== Intracellular metabolites in a Staphylococcus aureus UAMS-1 codY mutant versus wild type at 6 h ==

CodY represses amino acid biosynthesis, nutrient scavenging and virulence genes in Staphylococcus aureus when branched-chain amino acids and GTP are plentiful. A codY insertion mutant of strain UAMS-1 was compared with the wild-type parent after 6 h of growth in tryptic soy broth with glucose, later in growth than a 3 h harvest. Polar metabolites in quenched cell extracts were quantified by targeted LC-MS/MS.

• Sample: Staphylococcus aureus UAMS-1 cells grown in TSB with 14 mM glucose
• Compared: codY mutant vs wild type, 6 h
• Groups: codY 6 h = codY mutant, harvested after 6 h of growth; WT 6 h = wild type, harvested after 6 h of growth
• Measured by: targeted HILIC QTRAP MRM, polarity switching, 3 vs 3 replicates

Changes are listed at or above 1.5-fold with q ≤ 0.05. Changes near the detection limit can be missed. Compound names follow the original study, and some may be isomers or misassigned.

Of 106 compounds compared, 7 were higher and 17 lower in “codY 6 h” than in “WT 6 h”.

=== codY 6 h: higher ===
• Alanine  5.4x
• Glucose 1-phosphate  4.7x
• 6-Phosphogluconic acid  3.2x
• GMP  2.6x
• Acetyl-CoA  2.4x
• Thiamine  1.8x
• Serine  1.6x

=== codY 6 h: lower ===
• Inosine  8.5x
• Adenosine  5.5x
• UDP-glucose  5.2x
• dTTP  4.3x
• Guanosine  4x
• Citric acid  3.4x
• AICAR  3.1x
• Citrulline  3x
• Dihydroxyacetone phosphate  2.5x
• Glyceraldehyde 3-phosphate  2.1x
• Cystine  2.1x
• Uric acid  1.8x
• Acetyl-dephospho-CoA  1.8x
• dTDP-glucose  1.7x
• UTP  1.6x
• dGTP  1.5x

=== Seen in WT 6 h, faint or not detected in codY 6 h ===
• Succinyl-CoA  3/3 replicates

Alanine is the most increased metabolite, in line with derepressed amino acid metabolism in cells lacking CodY. Purine nucleosides (inosine, adenosine, guanosine) and the purine synthesis intermediate AICAR are lower. The nucleotide sugars UDP-glucose and dTDP-glucose are also lower.